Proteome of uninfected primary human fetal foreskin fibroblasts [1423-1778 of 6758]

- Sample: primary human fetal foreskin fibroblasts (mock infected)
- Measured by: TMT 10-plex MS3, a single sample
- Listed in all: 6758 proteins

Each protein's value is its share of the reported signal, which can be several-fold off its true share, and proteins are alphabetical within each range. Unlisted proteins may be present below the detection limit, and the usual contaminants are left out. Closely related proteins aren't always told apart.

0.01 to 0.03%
ATP-binding cassette sub-family D member 3 (ABCD3); ATP-binding cassette sub-family F member 3 (ABCF3); Actin-binding LIM protein 3 (ABLIM3); Acyl-CoA dehydrogenase family member 11 (ACAD11); Arf-GAP with coiled-coil, ANK repeat and PH domain-containing protein 2 (ACAP2); Cytosolic acyl coenzyme A thioester hydrolase (ACOT7); A disintegrin and metalloproteinase with thrombospondin motifs 1 (ADAMTS1); Adenosine kinase (ADK); ATPase family gene 2 protein homolog A (AFG2A); Acylglycerol kinase, mitochondrial (AGK); Glycogen debranching enzyme (AGL); Axin interactor, dorsalization-associated protein (AIDA); Methylmalonate-semialdehyde/malonate-semialdehyde dehydrogenase [acylating], mitochondrial (ALDH6A1); Ankyrin repeat and KH domain-containing protein 1 (ANKHD1); Ankyrin repeat and LEM domain-containing protein 2 (ANKLE2); Acidic leucine-rich nuclear phosphoprotein 32 family member A (ANP32A); AP-2 complex subunit alpha-2 (AP2A2); AP-3 complex subunit sigma-1 (AP3S1); DCC-interacting protein 13-alpha (APPL1); RNA helicase aquarius (AQR); Rho GTPase-activating protein 10 (ARHGAP10); Rho GTPase-activating protein 17 (ARHGAP17); E3 ubiquitin-protein ligase ARIH1 (ARIH1); ADP-ribosylation factor-like protein 8B (ARL8B); Actin-related protein 2/3 complex subunit 5-like protein (ARPC5L); Arylsulfatase B (ARSB); Arf-GAP with SH3 domain, ANK repeat and PH domain-containing protein 1 (ASAP1); Probable bifunctional dTTP/UTP pyrophosphatase/methyltransferase protein (ASMTL); Ubiquitin-like modifier-activating enzyme ATG7 (ATG7); Serine-protein kinase ATM (ATM).
Sodium/potassium-transporting ATPase subunit beta-3 (ATP1B3); Sarcoplasmic/endoplasmic reticulum calcium ATPase 3 (ATP2A3); Calcium-transporting ATPase type 2C member 1 (ATP2C1); ATP synthase peripheral stalk subunit d, mitochondrial (ATP5PD); V-type proton ATPase subunit B, brain isoform (ATP6V1B2); V-type proton ATPase subunit D (ATP6V1D); V-type proton ATPase subunit E 1 (ATP6V1E1); Bromodomain adjacent to zinc finger domain protein 1A (BAZ1A); Bleomycin hydrolase (BLMH); Bromodomain-containing protein 4 (BRD4); Calcyclin-binding protein (CACYBP); Carbonyl reductase [NADPH] 3 (CBR3); PAT complex subunit CCDC47 (CCDC47); Coiled-coil domain-containing protein 6 (CCDC6); CD2-associated protein (CD2AP); Cyclin-dependent kinase 11B (CDK11B); Cyclin-dependent kinase 2 (CDK2); CDK5 regulatory subunit-associated protein 3 (CDK5RAP3); Protein CDV3 homolog (CDV3); Inactive glycosyltransferase 25 family member 3 (CERCAM); MICOS complex subunit MIC19 (CHCHD3); Chromodomain-helicase-DNA-binding protein 2 (CHD2); Chitinase domain-containing protein 1 (CHID1); Cysteine and histidine-rich domain-containing protein 1 (CHORDC1); Clathrin interactor 1 (CLINT1); CXADR-like membrane protein (CLMP); Clathrin light chain B (CLTB); Clustered mitochondria protein homolog (CLUH); N-acylneuraminate cytidylyltransferase (CMAS); Conserved oligomeric Golgi complex subunit 1 (COG1).
Cleavage and polyadenylation specificity factor subunit 1 (CPSF1); Carnitine O-acetyltransferase (CRAT); Crooked neck-like protein 1 (CRNKL1); Quinone oxidoreductase (CRYZ); Casein kinase I isoform alpha (CSNK1A1); Casein kinase II subunit alpha (CSNK2A1); Catenin alpha-2 (CTNNA2); Cullin-2 (CUL2); Cullin-3 (CUL3); Disabled homolog 2 (DAB2); Aspartate--tRNA ligase, mitochondrial (DARS2); Lipoamide acyltransferase component of branched-chain alpha-keto acid dehydrogenase complex, mitochondrial (DBT); DNA damage-binding protein 2 (DDB2); Dolichyl-diphosphooligosaccharide--protein glycosyltransferase 48 kDa subunit (DDOST); Probable ATP-dependent RNA helicase DDX27 (DDX27); Probable ATP-dependent RNA helicase DDX41 (DDX41); ATP-dependent RNA helicase DDX50 (DDX50); ATP-dependent RNA helicase DDX54 (DDX54); Deoxyribose-phosphate aldolase (DERA); Desmin (DES); Delta(24)-sterol reductase (DHCR24); Putative ATP-dependent RNA helicase DHX57 (DHX57); Endoribonuclease Dicer (DICER1); Dimethyladenosine transferase (DIMT1); Disks large homolog 1 (DLG1); DnaJ homolog subfamily B member 1 (DNAJB1); DnaJ homolog subfamily C member 10 (DNAJC10); Dynamin-1 (DNM1); Deoxynucleotidyltransferase terminal-interacting protein 2 (DNTTIP2); Developmentally-regulated GTP-binding protein 2 (DRG2).
Cytoplasmic dynein 1 light intermediate chain 2 (DYNC1LI2); Enhancer of mRNA-decapping protein 4 (EDC4); Endothelial differentiation-related factor 1 (EDF1); Protein EFR3 homolog A (EFR3A); EH domain-binding protein 1 (EHBP1); Translation initiation factor eIF2B subunit alpha (EIF2B1); Eukaryotic translation initiation factor 5 (EIF5); ER membrane protein complex subunit 1 (EMC1); Endoglin (ENG); Beta-enolase (ENO3); Epoxide hydrolase 1 (EPHX1); Epiplakin (EPPK1); Epidermal growth factor receptor kinase substrate 8 (EPS8); Endoplasmic reticulum aminopeptidase 2 (ERAP2); Electron transfer flavoprotein subunit alpha, mitochondrial (ETFA); Exocyst complex component 1 (EXOC1); Exocyst complex component 3 (EXOC3); Exocyst complex component 4 (EXOC4); Exocyst complex component 7 (EXOC7); Exocyst complex component 8 (EXOC8); Phenylalanine--tRNA ligase alpha subunit (FARSA); Ubiquitin-like FUBI-ribosomal protein eS30 fusion protein (FAU); F-BAR domain only protein 2 (FCHO2); Fibroblast growth factor 2 (FGF2); Acidic fibroblast growth factor intracellular-binding protein (FIBP); FK506-binding protein 15 (FKBP15); Peptidyl-prolyl cis-trans isomerase FKBP3 (FKBP3); Peptidyl-prolyl cis-trans isomerase FKBP5 (FKBP5); Peptidyl-prolyl cis-trans isomerase FKBP8 (FKBP8); Flotillin-1 (FLOT1).
FERM domain-containing protein 6 (FRMD6); Ferritin heavy chain (FTH1); Alpha-ketoglutarate-dependent dioxygenase FTO (FTO); RNA-binding protein FXR2 (FXR2); Ras GTPase-activating protein-binding protein 2 (G3BP2); Glutamate--cysteine ligase regulatory subunit (GCLM); ATPase GET3 (GET3); Gamma-glutamyl hydrolase (GGH); Gap junction alpha-1 protein (GJA1); Lactoylglutathione lyase (GLO1); GMP reductase 2 (GMPR2); Guanine nucleotide-binding protein G(q) subunit alpha (GNAQ); Golgi reassembly-stacking protein 2 (GORASP2); Golgi SNAP receptor complex member 2 (GOSR2); COP9 signalosome complex subunit 1 (GPS1); Progranulin (GRN); GrpE protein homolog 1, mitochondrial (GRPEL1); Glutathione reductase, mitochondrial (GSR); Glutathione S-transferase Mu 3 (GSTM3); Glycogen [starch] synthase, muscle (GYS1); Histone H1.2 (H1-2); Hydroxyacyl-coenzyme A dehydrogenase, mitochondrial (HADH); Histone deacetylase 2 (HDAC2); E3 ubiquitin-protein ligase HERC2 (HERC2); 3-hydroxyisobutyrate dehydrogenase, mitochondrial (HIBADH); 3-hydroxyisobutyryl-CoA hydrolase, mitochondrial (HIBCH); High mobility group protein B3 (HMGB3); Heterogeneous nuclear ribonucleoprotein A0 (HNRNPA0); Heterogeneous nuclear ribonucleoprotein L-like (HNRNPLL); Hippocalcin-like protein 1 (HPCAL1).
Estradiol 17-beta-dehydrogenase 11 (HSD17B11); Very-long-chain 3-oxoacyl-CoA reductase (HSD17B12); Intercellular adhesion molecule 1 (ICAM1); Immunoglobulin-binding protein 1 (IGBP1); Protein Red (IK); 2-hydroxyacyl-CoA lyase 2 (ILVBL); Inosine-5'-monophosphate dehydrogenase 1 (IMPDH1); Phosphatidylinositol 3,4,5-trisphosphate 5-phosphatase 2 (INPPL1); Importin-7 (IPO7); IST1 homolog (IST1); E3 ubiquitin-protein ligase Itchy homolog (ITCH); Inositol 1,4,5-trisphosphate receptor-interacting protein (ITPRIP); Protein IWS1 homolog (IWS1); Importin subunit alpha-5 (KPNA1); Importin subunit alpha-4 (KPNA3); KRR1 small subunit processome component homolog (KRR1); La-related protein 7 (LARP7); Inner nuclear membrane protein Man1 (LEMD3); VIP36-like protein (LMAN2L); Leucyl-cystinyl aminopeptidase (LNPEP); Lumican (LUM); Melanoma-associated antigen D2 (MAGED2); Endoplasmic reticulum mannosyl-oligosaccharide 1,2-alpha-mannosidase (MAN1B1); Mitogen-activated protein kinase kinase kinase kinase 5 (MAP4K5); DNA replication licensing factor MCM5 (MCM5); Mini-chromosome maintenance complex-binding protein (MCMBP); Calcium uptake protein 1, mitochondrial (MICU1); Multiple PDZ domain protein (MPDZ); Double-strand break repair protein MRE11 (MRE11); Large ribosomal subunit protein mL39 (MRPL39).
Small ribosomal subunit protein mS22 (MRPS22); Large ribosomal subunit protein mL65 (MRPS30); Small ribosomal subunit protein uS5m (MRPS5); mRNA turnover protein 4 homolog (MRTO4); DNA mismatch repair protein Msh2 (MSH2); DNA mismatch repair protein Msh6 (MSH6); Metastasis-associated protein MTA1 (MTA1); S-methyl-5'-thioadenosine phosphorylase (MTAP); Mitochondrial carrier homolog 1 (MTCH1); Bifunctional methylenetetrahydrofolate dehydrogenase/cyclohydrolase, mitochondrial (MTHFD2); Myotrophin (MTPN); E3 ubiquitin-protein ligase MYCBP2 (MYCBP2); Myosin regulatory light polypeptide 9 (MYL9); Nucleosome assembly protein 1-like 1 (NAP1L1); Nuclear autoantigenic sperm protein (NASP); Neutral cholesterol ester hydrolase 1 (NCEH1); NADH dehydrogenase [ubiquinone] 1 alpha subcomplex subunit 10, mitochondrial (NDUFA10); NADH dehydrogenase [ubiquinone] 1 alpha subcomplex subunit 9, mitochondrial (NDUFA9); NADH dehydrogenase [ubiquinone] iron-sulfur protein 2, mitochondrial (NDUFS2); NADH dehydrogenase [ubiquinone] flavoprotein 2, mitochondrial (NDUFV2); Serine/threonine-protein kinase Nek9 (NEK9); Neurofibromin (NF1); Merlin (NF2); Nuclear factor NF-kappa-B p100 subunit (NFKB2); Omega-amidase NIT2 (NIT2); Glycylpeptide N-tetradecanoyltransferase 1 (NMT1); Nucleolar protein 11 (NOL11); Nucleolar protein 6 (NOL6); Nucleolar protein 16 (NOP16); Neurogenic locus notch homolog protein 2 (NOTCH2).
NSFL1 cofactor p47 (NSFL1C); Nucleoporin NUP188 (NUP188); Nuclear transport factor 2 (NUTF2); UDP-N-acetylglucosamine--peptide N-acetylglucosaminyltransferase 110 kDa subunit (OGT); Oxysterol-binding protein-related protein 8 (OSBPL8); Prolyl 3-hydroxylase 3 (P3H3); Endoplasmic reticulum protein SC65 (P3H4); Pre-B-cell leukemia transcription factor-interacting protein 1 (PBXIP1); Poly(rC)-binding protein 1 (PCBP1); Programmed cell death 1 ligand 2 (PDCD1LG2); Platelet-derived growth factor receptor alpha (PDGFRA); Peroxisomal membrane protein PEX14 (PEX14); Prefoldin subunit 5 (PFDN5); Phosphoglycerate kinase 2 (PGK2); 6-phosphogluconolactonase (PGLS); Membrane-associated progesterone receptor component 2 (PGRMC2); Phosphatidylinositol 4-phosphate 3-kinase C2 domain-containing subunit alpha (PIK3C2A); Phosphatidylinositol transfer protein alpha isoform (PITPNA); Phosphatidylinositol transfer protein beta isoform (PITPNB); 1-phosphatidylinositol 4,5-bisphosphate phosphodiesterase gamma-1 (PLCG1); 5'-3' exonuclease PLD3 (PLD3); Protein PML (PML); Mitochondrial-processing peptidase subunit beta (PMPCB); Purine nucleoside phosphorylase (PNP); Protein O-glucosyltransferase 1 (POGLUT1); Suppressor of SWI4 1 homolog (PPAN); Peptidyl-prolyl cis-trans isomerase C (PPIC); Peptidyl-prolyl cis-trans isomerase F, mitochondrial (PPIF); Protein phosphatase 1 regulatory subunit 12C (PPP1R12C); Serine/threonine-protein phosphatase 2A 55 kDa regulatory subunit B alpha isoform (PPP2R2A).
Serine/threonine-protein phosphatase 2A 56 kDa regulatory subunit delta isoform (PPP2R5D); 5'-AMP-activated protein kinase subunit gamma-1 (PRKAG1); cAMP-dependent protein kinase type II-alpha regulatory subunit (PRKAR2A); Protein kinase C delta type (PRKCD); Ribose-phosphate pyrophosphokinase 2 (PRPS2); Phosphoribosyl pyrophosphate synthase-associated protein 1 (PRPSAP1); Protein PRRC1 (PRRC1); PC4 and SFRS1-interacting protein (PSIP1); Proteasome subunit beta type-6 (PSMB6); 26S proteasome non-ATPase regulatory subunit 7 (PSMD7); Proteasome activator complex subunit 2 (PSME2); Proteasome activator complex subunit 3 (PSME3); Pseudouridylate synthase 7 homolog (PUS7); Pyrroline-5-carboxylate reductase 1, mitochondrial (PYCR1); Sulfhydryl oxidase 2 (QSOX2); Ras-related protein Rab-10 (RAB10); Ras-related protein Rab-13 (RAB13); Ras-related protein Rab-18 (RAB18); Ras-related protein Rab-31 (RAB31); Ras-related protein Rab-34 (RAB34); Ras-related protein Rab-5C (RAB5C); Ras-related protein Rab-8A (RAB8A); Rab GTPase-binding effector protein 1 (RABEP1); Ras-related protein Rap-1b (RAP1B); Probable arginine--tRNA ligase, mitochondrial (RARS2); Histone-binding protein RBBP7 (RBBP7); Probable RNA-binding protein 19 (RBM19); Pre-mRNA-splicing factor RBM22 (RBM22); RNA-binding protein 4 (RBM4); Regulator of chromosome condensation (RCC1).
E3 ubiquitin-protein ligase BRE1A (RNF20); Large ribosomal subunit protein eL29 (RPL29); Large ribosomal subunit protein uL29 (RPL35); Large ribosomal subunit protein eL36 (RPL36); Small ribosomal subunit protein uS10 (RPS20); Small ribosomal subunit protein eS21 (RPS21); Small ribosomal subunit protein eS24 (RPS24); Small ribosomal subunit protein uS7 (RPS5); RRP15-like protein (RRP15); Ribosome biogenesis regulatory protein homolog (RRS1); Remodeling and spacing factor 1 (RSF1); Reticulon-4 (RTN4); Scaffold attachment factor B1 (SAFB); SR-related and CTD-associated factor 8 (SCAF8); Lysosome membrane protein 2 (SCARB2); Saccharopine dehydrogenase-like oxidoreductase (SCCPDH); Retinoid-inducible serine carboxypeptidase (SCPEP1); Protein transport protein Sec24B (SEC24B); Serpin B8 (SERPINB8); Delta-sarcoglycan (SGCD); Adapter SH3BGRL (SH3BGRL); Endophilin-B1 (SH3GLB1); Endophilin-B2 (SH3GLB2); SH3 domain-containing kinase-binding protein 1 (SH3KBP1); SH3 and PX domain-containing protein 2A (SH3PXD2A); Sialate O-acetylesterase (SIAE); S-phase kinase-associated protein 1 (SKP1); Solute carrier family 12 member 4 (SLC12A4); Monocarboxylate transporter 4 (SLC16A3); Amino acid transporter heavy chain SLC3A2 (SLC3A2).
Sarcolemmal membrane-associated protein (SLMAP); SWI/SNF complex subunit SMARCC1 (SMARCC1); WD40 repeat-containing protein SMU1 (SMU1); Sperm-associated antigen 7 (SPAG7); C-Jun-amino-terminal kinase-interacting protein 4 (SPAG9); SPARC (SPARC); Msx2-interacting protein (SPEN); Serine palmitoyltransferase 1 (SPTLC1); Signal recognition particle 9 kDa protein (SRP9); Serine/arginine-rich splicing factor 10 (SRSF10); Signal transducer and activator of transcription 3 (STAT3); Succinate--CoA ligase [ADP/GDP-forming] subunit alpha, mitochondrial (SUCLG1); Protein TASOR (TASOR); TBC1 domain family member 23 (TBC1D23); Tubulin-specific chaperone A (TBCA); T-box transcription factor TBX3 (TBX3); Transcription elongation factor A protein-like 3 (TCEAL3); Transcription elongation factor A protein-like 4 (TCEAL4); Tuftelin-interacting protein 11 (TFIP11); THO complex subunit 2 (THOC2); Transmembrane emp24 domain-containing protein 9 (TMED9); Tropomodulin-3 (TMOD3); E3 ubiquitin-protein ligase TRIM33 (TRIM33); tRNA (guanine(37)-N(1))-methyltransferase (TRMT5); Twinfilin-2 (TWF2); Ubiquitin domain-containing protein UBFD1 (UBFD1); Uridine 5'-monophosphate synthase (UMPS); Cytochrome b-c1 complex subunit 1, mitochondrial (UQCRC1); Ubiquitin carboxyl-terminal hydrolase 4 (USP4); Probable U3 small nucleolar RNA-associated protein 11 (UTP11).
U3 small nucleolar RNA-associated protein 15 homolog (UTP15); U3 small nucleolar RNA-associated protein 6 homolog (UTP6); Vacuolar protein sorting-associated protein 16 homolog (VPS16); Vacuolar protein sorting-associated protein 18 homolog (VPS18); Vacuolar protein sorting-associated protein 29 (VPS29); Syndetin (VPS50); Vacuolar protein sorting-associated protein 53 homolog (VPS53); WAS protein family homolog 2 (WASH2P); WW domain-binding protein 11 (WBP11); WD repeat-containing protein 36 (WDR36); WD repeat-containing protein 75 (WDR75); WD repeat-containing protein 82 (WDR82); Pre-mRNA-splicing factor SYF1 (XAB2); DNA repair protein complementing XP-C cells (XPC); Exportin-T (XPOT); 5'-3' exoribonuclease 1 (XRN1); Transcriptional coactivator YAP1 (YAP1); Y-box-binding protein 1 (YBX1); ATP-dependent zinc metalloprotease YME1L1 (YME1L1); YTH domain-containing family protein 3 (YTHDF3); 14-3-3 protein eta (YWHAH); Transcriptional repressor protein YY1 (YY1); Zinc finger CCCH domain-containing protein 7B (ZC3H7B); Zinc finger FYVE domain-containing protein 16 (ZFYVE16); CAAX prenyl protease 1 homolog (ZMPSTE24); MYND-type zinc finger-containing chromatin reader ZMYND8 (ZMYND8).